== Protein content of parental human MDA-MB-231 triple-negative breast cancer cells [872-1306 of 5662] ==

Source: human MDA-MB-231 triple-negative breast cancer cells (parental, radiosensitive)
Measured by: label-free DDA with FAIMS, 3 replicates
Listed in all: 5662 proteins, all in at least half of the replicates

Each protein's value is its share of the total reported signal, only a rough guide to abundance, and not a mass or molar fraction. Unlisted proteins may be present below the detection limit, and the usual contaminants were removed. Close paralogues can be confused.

IDE (Insulin-degrading enzyme): 0.016%; ZC3HAV1 (Zinc finger CCCH-type antiviral protein 1): 0.016%; MCMBP (Mini-chromosome maintenance complex-binding protein): 0.016%; MAPK1 (Mitogen-activated protein kinase 1): 0.016%; SLIRP (SRA stem-loop-interacting RNA-binding protein, mitochondrial): 0.016%; PRPF4 (U4/U6 small nuclear ribonucleoprotein Prp4): 0.016%; LARP4B (La-related protein 4B): 0.016%; DLD (Dihydrolipoyl dehydrogenase, mitochondrial): 0.016%; RBM39 (RNA-binding protein 39): 0.016%; DDAH1 (N(G),N(G)-dimethylarginine dimethylaminohydrolase 1): 0.016%.
NRDC (Nardilysin): 0.016%; ACAA2 (3-ketoacyl-CoA thiolase, mitochondrial): 0.016%; TTLL12 (Tubulin--tyrosine ligase-like protein 12): 0.016%; APRT (Adenine phosphoribosyltransferase): 0.016%; ILK (Scaffold protein ILK): 0.016%; CEP170 (Centrosomal protein of 170 kDa): 0.016%; ZNF207 (BUB3-interacting and GLEBS motif-containing protein ZNF207): 0.016%; UBXN1 (UBX domain-containing protein 1): 0.016%; EXOSC10 (Exosome complex component 10): 0.016%; STAT3 (Signal transducer and activator of transcription 3): 0.016%.
HADHB (Trifunctional enzyme subunit beta, mitochondrial): 0.016%; NSFL1C (NSFL1 cofactor p47): 0.016%; UBE2D2 (Ubiquitin-conjugating enzyme E2 D2): 0.016%; COPS2 (COP9 signalosome complex subunit 2): 0.016%; ACADVL (Very long-chain specific acyl-CoA dehydrogenase, mitochondrial): 0.016%; SMARCA5 (SWI/SNF-related matrix-associated actin-dependent regulator of chromatin subfamily A member 5): 0.016%; SF3A2 (Splicing factor 3A subunit 2): 0.016%; HSDL2 (Hydroxysteroid dehydrogenase-like protein 2): 0.016%; RAB14 (Ras-related protein Rab-14): 0.016%; CMPK1 (UMP-CMP kinase): 0.016%.
HSPA4L (Heat shock 70 kDa protein 4L): 0.016%; MAP2K2 (Dual specificity mitogen-activated protein kinase kinase 2): 0.016%; ACTR1A (Alpha-centractin): 0.016%; DPP3 (Dipeptidyl peptidase 3): 0.016%; LIG1 (DNA ligase 1): 0.016%; GCLM (Glutamate--cysteine ligase regulatory subunit): 0.016%; PDHB (Pyruvate dehydrogenase E1 component subunit beta, mitochondrial): 0.016%; RBM12 (RNA-binding protein 12): 0.016%; STAT1 (Signal transducer and activator of transcription 1-alpha/beta): 0.016%; CTNND1 (Catenin delta-1): 0.016%.
SRP14 (Signal recognition particle 14 kDa protein): 0.016%; CAT (Catalase): 0.016%; VBP1 (Prefoldin subunit 3): 0.016%; ARHGEF2 (Rho guanine nucleotide exchange factor 2): 0.016%; AP1M1 (AP-1 complex subunit mu-1): 0.016%; SNX1 (Sorting nexin-1): 0.016%; ELAC2 (Zinc phosphodiesterase ELAC protein 2): 0.016%; TIMM50 (Mitochondrial import inner membrane translocase subunit TIM50): 0.016%; FARSA (Phenylalanine--tRNA ligase alpha subunit): 0.016%; PAWR (PRKC apoptosis WT1 regulator protein): 0.016%.
HDAC1 (Histone deacetylase 1): 0.016%; DIS3 (Exosome complex exonuclease RRP44): 0.016%; SNU13 (NHP2-like protein 1): 0.016%; CLIP1 (CAP-Gly domain-containing linker protein 1): 0.016%; AK1 (Adenylate kinase isoenzyme 1): 0.015%; NOMO2 (BOS complex subunit NOMO2): 0.015%; TPX2 (Targeting protein for Xklp2): 0.015%; THOP1 (Thimet oligopeptidase): 0.015%; SEC61A1 (Protein transport protein Sec61 subunit alpha isoform 1): 0.015%; UGDH (UDP-glucose 6-dehydrogenase): 0.015%.
OGDH (2-oxoglutarate dehydrogenase complex component E1): 0.015%; IPO4 (Importin-4): 0.015%; CUL1 (Cullin-1): 0.015%; F3 (Tissue factor): 0.015%; NUP188 (Nucleoporin NUP188): 0.015%; GSTM3 (Glutathione S-transferase Mu 3): 0.015%; UBE2K (Ubiquitin-conjugating enzyme E2 K): 0.015%; IDH3A (Isocitrate dehydrogenase [NAD] subunit alpha, mitochondrial): 0.015%; GLS (Glutaminase kidney isoform, mitochondrial): 0.015%; RBM4 (RNA-binding protein 4): 0.015%.
ZNF185 (Zinc finger protein 185): 0.015%; RCN1 (Reticulocalbin-1): 0.015%; ZC3H15 (Zinc finger CCCH domain-containing protein 15): 0.015%; VPS4B (Vacuolar protein sorting-associated protein 4B): 0.015%; CLPTM1 (Putative lipid scramblase CLPTM1): 0.015%; ELAVL1 (ELAV-like protein 1): 0.015%; PEPD (Xaa-Pro dipeptidase): 0.015%; NHERF1 (Na(+)/H(+) exchange regulatory cofactor NHE-RF1): 0.015%; NUP98 (Nuclear pore complex protein Nup98-Nup96): 0.015%; UBE2I (SUMO-conjugating enzyme UBC9): 0.015%.
HSD17B4 (Peroxisomal multifunctional enzyme type 2): 0.015%; GPD2 (Glycerol-3-phosphate dehydrogenase, mitochondrial): 0.015%; PACSIN2 (Protein kinase C and casein kinase substrate in neurons protein 2): 0.015%; COX6C (Cytochrome c oxidase subunit 6C): 0.015%; PITRM1 (Presequence protease, mitochondrial): 0.015%; TMED2 (Transmembrane emp24 domain-containing protein 2): 0.015%; TIPRL (TIP41-like protein): 0.015%; STOML2 (Stomatin-like protein 2, mitochondrial): 0.015%; IARS2 (Isoleucine--tRNA ligase, mitochondrial): 0.015%; ATP5PO (ATP synthase peripheral stalk subunit OSCP, mitochondrial): 0.015%.
THRAP3 (Thyroid hormone receptor-associated protein 3): 0.015%; GSR (Glutathione reductase, mitochondrial): 0.015%; U2SURP (U2 snRNP-associated SURP motif-containing protein): 0.015%; FUBP3 (Far upstream element-binding protein 3): 0.015%; FKBP5 (Peptidyl-prolyl cis-trans isomerase FKBP5): 0.015%; NT5E (5'-nucleotidase): 0.015%; DKC1 (H/ACA ribonucleoprotein complex subunit DKC1): 0.015%; ACOT7 (Cytosolic acyl coenzyme A thioester hydrolase): 0.015%; PSIP1 (PC4 and SFRS1-interacting protein): 0.015%; RPA1 (Replication protein A 70 kDa DNA-binding subunit): 0.015%.
LMAN2 (Vesicular integral-membrane protein VIP36): 0.014%; XPNPEP1 (Xaa-Pro aminopeptidase 1): 0.014%; ATP5F1C (ATP synthase F(1) complex subunit gamma, mitochondrial): 0.014%; CCDC6 (Coiled-coil domain-containing protein 6): 0.014%; CCDC47 (PAT complex subunit CCDC47): 0.014%; SARNP (SAP domain-containing ribonucleoprotein): 0.014%; ATP6V1A (V-type proton ATPase catalytic subunit A): 0.014%; HECTD1 (E3 ubiquitin-protein ligase HECTD1): 0.014%; MPRIP (Myosin phosphatase Rho-interacting protein): 0.014%; CHMP1A (Charged multivesicular body protein 1a): 0.014%.
RBM14 (RNA-binding protein 14): 0.014%; PDLIM7 (PDZ and LIM domain protein 7): 0.014%; PRPF40A (Pre-mRNA-processing factor 40 homolog A): 0.014%; CYC1 (Cytochrome c1, heme protein, mitochondrial): 0.014%; TMCO1 (Calcium load-activated calcium channel): 0.014%; RANBP3 (Ran-binding protein 3): 0.014%; ACACA (Acetyl-CoA carboxylase 1): 0.014%; LUC7L (Putative RNA-binding protein Luc7-like 1): 0.014%; PDE12 (2',5'-phosphodiesterase 12): 0.014%; REXO2 (Oligoribonuclease, mitochondrial): 0.014%.
CLINT1 (Clathrin interactor 1): 0.014%; MTDH (Protein LYRIC): 0.014%; TJP1 (Tight junction protein 1): 0.014%; PRPF6 (Pre-mRNA-processing factor 6): 0.014%; KIF2C (Kinesin-like protein KIF2C): 0.014%; ENAH (Protein enabled homolog): 0.014%; MAGOH (Protein mago nashi homolog): 0.014%; NUP50 (Nuclear pore complex protein Nup50): 0.014%; CYB5R3 (NADH-cytochrome b5 reductase 3): 0.014%; RPL36A (Large ribosomal subunit protein eL42): 0.014%.
LAMP1 (Lysosome-associated membrane glycoprotein 1): 0.014%; FLII (Protein flightless-1 homolog): 0.014%; RNF40 (E3 ubiquitin-protein ligase BRE1B): 0.014%; CUL2 (Cullin-2): 0.014%; IKBIP (Inhibitor of nuclear factor kappa-B kinase-interacting protein): 0.014%; UBTF (Nucleolar transcription factor 1): 0.014%; ALDH2 (Aldehyde dehydrogenase, mitochondrial): 0.014%; CLASP1 (CLIP-associating protein 1): 0.014%; PSMD8 (26S proteasome non-ATPase regulatory subunit 8): 0.014%; RFC2 (Replication factor C subunit 2): 0.014%.
ARHGAP18 (Rho GTPase-activating protein 18): 0.014%; PDHX (Pyruvate dehydrogenase protein X component, mitochondrial): 0.014%; SRPRA (Signal recognition particle receptor subunit alpha): 0.014%; LRRC47 (Leucine-rich repeat-containing protein 47): 0.014%; PSMB4 (Proteasome subunit beta type-4): 0.014%; EMSY (BRCA2-interacting transcriptional repressor EMSY): 0.014%; AFG3L2 (Mitochondrial inner membrane m-AAA protease component AFG3L2): 0.014%; PREP (Prolyl endopeptidase): 0.014%; NOP2 (28S rRNA (cytosine(4447)-C(5))-methyltransferase): 0.014%; NOSIP (Nitric oxide synthase-interacting protein): 0.014%.
DENR (Density-regulated protein): 0.014%; DNAJC8 (DnaJ homolog subfamily C member 8): 0.014%; EIF4A2 (Eukaryotic initiation factor 4A-II): 0.013%; EIF1AX (Eukaryotic translation initiation factor 1A, X-chromosomal): 0.013%; TFG (Protein TFG): 0.013%; MMS19 (MMS19 nucleotide excision repair protein homolog): 0.013%; PPIL1 (Peptidyl-prolyl cis-trans isomerase-like 1): 0.013%; HGS (Hepatocyte growth factor-regulated tyrosine kinase substrate): 0.013%; CIP2A (Protein CIP2A): 0.013%; AIFM1 (Apoptosis-inducing factor 1, mitochondrial): 0.013%.
SRRM2 (Serine/arginine repetitive matrix protein 2): 0.013%; POLR1G (DNA-directed RNA polymerase I subunit RPA34): 0.013%; TMX2 (Thioredoxin-related transmembrane protein 2): 0.013%; RPS24 (Small ribosomal subunit protein eS24): 0.013%; TSG101 (Tumor susceptibility gene 101 protein): 0.013%; H4C1 (Histone H4): 0.013%; AP1B1 (AP-1 complex subunit beta-1): 0.013%; RPS15 (Small ribosomal subunit protein uS19): 0.013%; TMEM33 (Transmembrane protein 33): 0.013%; UBE2S (Ubiquitin-conjugating enzyme E2 S): 0.013%.
ACTL6A (Actin-like protein 6A): 0.013%; GNB2 (Guanine nucleotide-binding protein G(I)/G(S)/G(T) subunit beta-2): 0.013%; GRWD1 (Glutamate-rich WD repeat-containing protein 1): 0.013%; PXN (Paxillin): 0.013%; VPS26A (Vacuolar protein sorting-associated protein 26A): 0.013%; MAP2K1 (Dual specificity mitogen-activated protein kinase kinase 1): 0.013%; COLGALT1 (Procollagen galactosyltransferase 1): 0.013%; PFDN6 (Prefoldin subunit 6): 0.013%; C1QBP (Complement component 1 Q subcomponent-binding protein, mitochondrial): 0.013%; NAP1L4 (Nucleosome assembly protein 1-like 4): 0.013%.
POLR2A (DNA-directed RNA polymerase II subunit RPB1): 0.013%; RAD50 (DNA repair protein RAD50): 0.013%; POLR2B (DNA-directed RNA polymerase II subunit RPB2): 0.013%; CYFIP1 (Cytoplasmic FMR1-interacting protein 1): 0.013%; NCAPH (Condensin complex subunit 2): 0.013%; RPS26 (Small ribosomal subunit protein eS26): 0.013%; PSPC1 (Paraspeckle component 1): 0.013%; SH3KBP1 (SH3 domain-containing kinase-binding protein 1): 0.013%; JPT1 (Jupiter microtubule associated homolog 1): 0.013%; NDUFS1 (NADH-ubiquinone oxidoreductase 75 kDa subunit, mitochondrial): 0.013%.
MAD1L1 (Mitotic spindle assembly checkpoint protein MAD1): 0.013%; BRD4 (Bromodomain-containing protein 4): 0.013%; BSG (Basigin): 0.013%; AKR7A2 (Aflatoxin B1 aldehyde reductase member 2): 0.013%; DHCR7 (7-dehydrocholesterol reductase): 0.013%; USP9X (Ubiquitin carboxyl-terminal hydrolase 9X): 0.013%; EIF2B1 (Translation initiation factor eIF2B subunit alpha): 0.013%; CTSD (Cathepsin D): 0.013%; S100A13 (Protein S100-A13): 0.013%; NCKAP1 (Nck-associated protein 1): 0.013%.
ADRM1 (Proteasomal ubiquitin receptor ADRM1): 0.013%; TOMM20 (Mitochondrial import receptor subunit TOM20 homolog): 0.012%; TUBA1C (Tubulin alpha-1C chain): 0.012%; UTP20 (Small subunit processome component 20 homolog): 0.012%; PRPSAP2 (Phosphoribosyl pyrophosphate synthase-associated protein 2): 0.012%; CD2AP (CD2-associated protein): 0.012%; TBCE (Tubulin-specific chaperone E): 0.012%; CNOT1 (CCR4-NOT transcription complex subunit 1): 0.012%; SNRPB2 (U2 small nuclear ribonucleoprotein B''): 0.012%; RNF20 (E3 ubiquitin-protein ligase BRE1A): 0.012%.
PNPT1 (Polyribonucleotide nucleotidyltransferase 1, mitochondrial): 0.012%; LBR (Delta(14)-sterol reductase LBR): 0.012%; CUL4B (Cullin-4B): 0.012%; FBL (rRNA 2'-O-methyltransferase fibrillarin): 0.012%; PLAA (Phospholipase A-2-activating protein): 0.012%; UBA3 (NEDD8-activating enzyme E1 catalytic subunit): 0.012%; ZMPSTE24 (CAAX prenyl protease 1 homolog): 0.012%; SEC31A (Protein transport protein Sec31A): 0.012%; ACOT9 (Acyl-coenzyme A thioesterase 9, mitochondrial): 0.012%; RBM17 (Splicing factor 45): 0.012%.
EEF1E1 (Eukaryotic translation elongation factor 1 epsilon-1): 0.012%; GATAD2A (Transcriptional repressor p66-alpha): 0.012%; ITGA3 (Integrin alpha-3): 0.012%; IFI16 (Gamma-interferon-inducible protein 16): 0.012%; ETFA (Electron transfer flavoprotein subunit alpha, mitochondrial): 0.012%; LMO7 (LIM domain only protein 7): 0.012%; GLO1 (Lactoylglutathione lyase): 0.012%; ACSL3 (Fatty acid CoA ligase Acsl3): 0.012%; RTF2 (Replication termination factor 2): 0.012%; DNAJB11 (DnaJ homolog subfamily B member 11): 0.012%.
PIN4 (Peptidyl-prolyl cis-trans isomerase NIMA-interacting 4): 0.012%; PSMA5 (Proteasome subunit alpha type-5): 0.012%; NNT (NAD(P) transhydrogenase, mitochondrial): 0.012%; ATAD3A (ATPase family AAA domain-containing protein 3A): 0.012%; BICD2 (Protein bicaudal D homolog 2): 0.012%; HDAC2 (Histone deacetylase 2): 0.012%; BCAR1 (Breast cancer anti-estrogen resistance protein 1): 0.012%; CBX5 (Chromobox protein homolog 5): 0.012%; CAPN1 (Calpain-1 catalytic subunit): 0.012%; NCEH1 (Neutral cholesterol ester hydrolase 1): 0.012%.
BYSL (Bystin): 0.012%; HEBP1 (Heme-binding protein 1): 0.012%; SEC23A (Protein transport protein Sec23A): 0.012%; TCERG1 (Transcription elongation regulator 1): 0.012%; SMARCA4 (SWI/SNF-related matrix-associated actin-dependent regulator of chromatin subfamily A member 4): 0.012%; SERPINB6 (Serpin B6): 0.012%; LUZP1 (Leucine zipper protein 1): 0.012%; DPYSL2 (Dihydropyrimidinase-related protein 2): 0.012%; VAT1 (Synaptic vesicle membrane protein VAT-1 homolog): 0.012%; SYMPK (Symplekin): 0.012%.
UROD (Uroporphyrinogen decarboxylase): 0.012%; PRPF31 (U4/U6 small nuclear ribonucleoprotein Prp31): 0.012%; CHERP (Calcium homeostasis endoplasmic reticulum protein): 0.012%; RAI14 (Ankycorbin): 0.012%; GOPC (Golgi-associated PDZ and coiled-coil motif-containing protein): 0.012%; ENSA (Alpha-endosulfine): 0.011%; SEC61B (Protein transport protein Sec61 subunit beta): 0.011%; POLD1 (DNA polymerase delta catalytic subunit): 0.011%; BOP1 (Ribosome biogenesis protein BOP1): 0.011%; RAB1A (Ras-related protein Rab-1A): 0.011%.
GRSF1 (G-rich sequence factor 1): 0.011%; TMED9 (Transmembrane emp24 domain-containing protein 9): 0.011%; BLMH (Bleomycin hydrolase): 0.011%; SCP2 (Sterol carrier protein 2): 0.011%; HLA-A (HLA class I histocompatibility antigen, A alpha chain): 0.011%; CTBP2 (C-terminal-binding protein 2): 0.011%; UCK2 (Uridine-cytidine kinase 2): 0.011%; GTPBP4 (GTP-binding protein 4): 0.011%; SSRP1 (FACT complex subunit SSRP1): 0.011%; AP3B1 (AP-3 complex subunit beta-1): 0.011%.
POLR1E (DNA-directed RNA polymerase I subunit RPA49): 0.011%; DLGAP5 (Disks large-associated protein 5): 0.011%; TUBG1 (Tubulin gamma-1 chain): 0.011%; MTHFD1L (Monofunctional C1-tetrahydrofolate synthase, mitochondrial): 0.011%; PPP2R2A (Serine/threonine-protein phosphatase 2A 55 kDa regulatory subunit B alpha isoform): 0.011%; RNPEP (Aminopeptidase B): 0.011%; OGFOD1 (Prolyl 3-hydroxylase OGFOD1): 0.011%; WDR12 (Ribosome biogenesis protein WDR12): 0.011%; PRKCA (Protein kinase C alpha type): 0.011%; UMPS (Uridine 5'-monophosphate synthase): 0.011%.
TRA2B (Transformer-2 protein homolog beta): 0.011%; UGGT1 (UDP-glucose:glycoprotein glucosyltransferase 1): 0.011%; PPP1R13L (RelA-associated inhibitor): 0.011%; DCPS (m7GpppX diphosphatase): 0.011%; DCTD (Deoxycytidylate deaminase): 0.011%; HNRNPR (Heterogeneous nuclear ribonucleoprotein R): 0.011%; UBE2T (Ubiquitin-conjugating enzyme E2 T): 0.011%; GOLGA4 (Golgin subfamily A member 4): 0.011%; HADH (Hydroxyacyl-coenzyme A dehydrogenase, mitochondrial): 0.011%; SNRPD1 (Small nuclear ribonucleoprotein Sm D1): 0.011%.
TMEM109 (Voltage-gated monoatomic cation channel TMEM109): 0.011%; EML4 (Echinoderm microtubule-associated protein-like 4): 0.011%; IGF2BP3 (Insulin-like growth factor 2 mRNA-binding protein 3): 0.011%; CBX1 (Chromobox protein homolog 1): 0.011%; RPAP3 (RNA polymerase II-associated protein 3): 0.011%; THYN1 (Thymocyte nuclear protein 1): 0.011%; BAG6 (Large proline-rich protein BAG6): 0.011%; TRIP12 (E3 ubiquitin-protein ligase TRIP12): 0.011%; PLEKHA5 (Pleckstrin homology domain-containing family A member 5): 0.011%; RRP12 (RRP12-like protein): 0.011%.
BCLAF1 (Bcl-2-associated transcription factor 1): 0.011%; PLCB3 (1-phosphatidylinositol 4,5-bisphosphate phosphodiesterase beta-3): 0.011%; YTHDF3 (YTH domain-containing family protein 3): 0.011%; FADS2 (Acyl-CoA 6-desaturase): 0.011%; NUP205 (Nuclear pore complex protein Nup205): 0.011%; ATP2B1 (Plasma membrane calcium-transporting ATPase 1): 0.011%; ZNF622 (Cytoplasmic 60S subunit biogenesis factor ZNF622): 0.011%; CBFB (Core-binding factor subunit beta): 0.011%; OPA1 (Dynamin-like GTPase OPA1, mitochondrial): 0.011%; TXLNG (Gamma-taxilin): 0.011%.
CUL3 (Cullin-3): 0.011%; IMPA1 (Inositol monophosphatase 1): 0.01%; NAA25 (N-alpha-acetyltransferase 25, NatB auxiliary subunit): 0.01%; DIDO1 (Death-inducer obliterator 1): 0.01%; USP15 (Ubiquitin carboxyl-terminal hydrolase 15): 0.01%; NLE1 (Notchless protein homolog 1): 0.01%; FMNL1 (Formin-like protein 1): 0.01%; AIP (AH receptor-interacting protein): 0.01%; CIRBP (Cold-inducible RNA-binding protein): 0.01%; HNRNPC (Heterogeneous nuclear ribonucleoproteins C1/C2): 0.01%.
SLC4A1AP (Kanadaptin): 0.01%; ARPC5 (Actin-related protein 2/3 complex subunit 5): 0.01%; NMT1 (Glycylpeptide N-tetradecanoyltransferase 1): 0.01%; ARPC1A (Actin-related protein 2/3 complex subunit 1A): 0.01%; USO1 (General vesicular transport factor p115): 0.01%; CALU (Calumenin): 0.01%; RSU1 (Ras suppressor protein 1): 0.01%; NDUFA4 (Cytochrome c oxidase subunit NDUFA4): 0.01%; MRPS22 (Small ribosomal subunit protein mS22): 0.01%; PPM1F (Protein phosphatase 1F): 0.01%.
MLEC (Malectin): 0.01%; TGOLN2 (Trans-Golgi network integral membrane protein 2): 0.01%; ITGA6 (Integrin alpha-6): 0.01%; DCUN1D5 (DCN1-like protein 5): 0.01%; SNW1 (SNW domain-containing protein 1): 0.01%; PAPSS1 (Bifunctional 3'-phosphoadenosine 5'-phosphosulfate synthase 1): 0.01%; EIF2AK2 (Interferon-induced, double-stranded RNA-activated protein kinase): 0.01%; ATP5MG (ATP synthase F(0) complex subunit g, mitochondrial): 0.01%; SCRIB (Protein scribble homolog): 0.01%; OGT (UDP-N-acetylglucosamine--peptide N-acetylglucosaminyltransferase 110 kDa subunit): 0.01%.
BPNT1 (3'(2'),5'-bisphosphate nucleotidase 1): 0.01%; PYCR2 (Pyrroline-5-carboxylate reductase 2): 0.01%; DNMBP (Dynamin-binding protein): 0.01%; SNRPB (Small nuclear ribonucleoprotein-associated proteins B and B'): 0.01%; UTRN (Utrophin): 0.01%; SPATS2L (SPATS2-like protein): 0.01%; S100A6 (Protein S100-A6): 0.01%; ERC1 (ELKS/Rab6-interacting/CAST family member 1): 0.01%; OGFR (Opioid growth factor receptor): 0.01%; SRPRB (Signal recognition particle receptor subunit beta): 0.01%.
GALE (UDP-glucose 4-epimerase): 0.01%; QKI (KH domain-containing RNA-binding protein QKI): 0.01%; PPAT (Amidophosphoribosyltransferase): 0.01%; ZRANB2 (Zinc finger Ran-binding domain-containing protein 2): 0.01%; CRK (Adapter molecule crk): 0.01%; TM9SF3 (Transmembrane 9 superfamily member 3): 0.01%; INF2 (Inverted formin-2): 0.01%; CLPX (ATP-dependent clpX-like chaperone, mitochondrial): 0.01%; TMOD3 (Tropomodulin-3): 0.0099%; EXOSC6 (Exosome complex component MTR3): 0.0099%.
STK24 (Serine/threonine-protein kinase 24): 0.0099%; SUMO3 (Small ubiquitin-related modifier 3): 0.0099%; CPOX (Oxygen-dependent coproporphyrinogen-III oxidase, mitochondrial): 0.0099%; M6PR (Cation-dependent mannose-6-phosphate receptor): 0.0099%; LPXN (Leupaxin): 0.0099%; CSTB (Cystatin-B): 0.0099%; NMD3 (60S ribosomal export protein NMD3): 0.0099%; PFN2 (Profilin-2): 0.0099%; SMARCC2 (SWI/SNF complex subunit SMARCC2): 0.0099%; DAZAP1 (DAZ-associated protein 1): 0.0098%.
NIT2 (Omega-amidase NIT2): 0.0098%; CAVIN3 (Caveolae-associated protein 3): 0.0098%; WDR77 (Methylosome protein WDR77): 0.0097%; SWAP70 (Switch-associated protein 70): 0.0097%; HCCS (Holocytochrome c-type synthase): 0.0097%; CTNNBL1 (Beta-catenin-like protein 1): 0.0097%; EIF2B2 (Translation initiation factor eIF2B subunit beta): 0.0097%; PFKM (ATP-dependent 6-phosphofructokinase, muscle type): 0.0097%; P3H1 (Prolyl 3-hydroxylase 1): 0.0097%; TBRG4 (FAST kinase domain-containing protein 4): 0.0097%.
PPP4R3A (Serine/threonine-protein phosphatase 4 regulatory subunit 3A): 0.0097%; STT3B (Dolichyl-diphosphooligosaccharide--protein glycosyltransferase subunit STT3B): 0.0096%; STK10 (Serine/threonine-protein kinase 10): 0.0096%; DTD1 (D-aminoacyl-tRNA deacylase 1): 0.0096%; ATP5IF1 (ATPase inhibitor, mitochondrial): 0.0096%; SEC23B (Protein transport protein Sec23B): 0.0096%; FXR2 (RNA-binding protein FXR2): 0.0096%; RFC5 (Replication factor C subunit 5): 0.0096%; PAPSS2 (Bifunctional 3'-phosphoadenosine 5'-phosphosulfate synthase 2): 0.0096%; RO60 (RNA-binding protein RO60): 0.0096%.
ESF1 (ESF1 homolog): 0.0096%; SUPT6H (Transcription elongation factor SPT6): 0.0096%; PLCG1 (1-phosphatidylinositol 4,5-bisphosphate phosphodiesterase gamma-1): 0.0096%; XPO7 (Exportin-7): 0.0095%; RB1 (Retinoblastoma-associated protein): 0.0095%; WRNIP1 (ATPase WRNIP1): 0.0095%; ECI2 (Enoyl-CoA delta isomerase 2): 0.0095%; SLC25A11 (Mitochondrial 2-oxoglutarate/malate carrier protein): 0.0095%; CALM3 (Calmodulin-3): 0.0094%; COPS5 (COP9 signalosome complex subunit 5): 0.0094%.
TIAL1 (Nucleolysin TIAR): 0.0094%; ACADM (Medium-chain specific acyl-CoA dehydrogenase, mitochondrial): 0.0094%; UBE2E2 (Ubiquitin-conjugating enzyme E2 E2): 0.0094%; SNX12 (Sorting nexin-12): 0.0094%; ARAP1 (Arf-GAP with Rho-GAP domain, ANK repeat and PH domain-containing protein 1): 0.0094%; TM9SF2 (Transmembrane 9 superfamily member 2): 0.0093%; S100A10 (Protein S100-A10): 0.0093%; VDAC3 (Non-selective voltage-gated ion channel VDAC3): 0.0093%; RPA2 (Replication protein A 32 kDa subunit): 0.0093%; RFC4 (Replication factor C subunit 4): 0.0093%.
PCMT1 (Protein-L-isoaspartate(D-aspartate) O-methyltransferase): 0.0093%; SCO1 (Protein SCO1 homolog, mitochondrial): 0.0093%; GRB2 (Growth factor receptor-bound protein 2): 0.0093%; TBCD (Tubulin-specific chaperone D): 0.0093%; PSPH (Phosphoserine phosphatase): 0.0093%; MYDGF (Myeloid-derived growth factor): 0.0092%; FAU (Ubiquitin-like FUBI-ribosomal protein eS30 fusion protein): 0.0092%; SUCLG1 (Succinate--CoA ligase [ADP/GDP-forming] subunit alpha, mitochondrial): 0.0092%; DCAF1 (DDB1- and CUL4-associated factor 1): 0.0092%; LSM6 (U6 snRNA-associated Sm-like protein LSm6): 0.0092%.
AP1G1 (AP-1 complex subunit gamma-1): 0.0092%; NCAPG (Condensin complex subunit 3): 0.0092%; HEXIM1 (Protein HEXIM1): 0.0092%; PDCD10 (Programmed cell death protein 10): 0.0092%; EMD (Emerin): 0.0092%; UCHL5 (Ubiquitin carboxyl-terminal hydrolase isozyme L5): 0.0092%; ARMC6 (Armadillo repeat-containing protein 6): 0.0092%; SH3GLB2 (Endophilin-B2): 0.0091%; ACP1 (Low molecular weight phosphotyrosine protein phosphatase): 0.0091%; PSMG2 (Proteasome assembly chaperone 2): 0.0091%.
MRPS27 (Small ribosomal subunit protein mS27): 0.0091%; ARFGAP1 (ADP-ribosylation factor GTPase-activating protein 1): 0.0091%; GAPVD1 (GTPase-activating protein and VPS9 domain-containing protein 1): 0.0091%; FHL2 (Four and a half LIM domains protein 2): 0.0091%; BTF3L4 (Transcription factor BTF3 homolog 4): 0.0091%.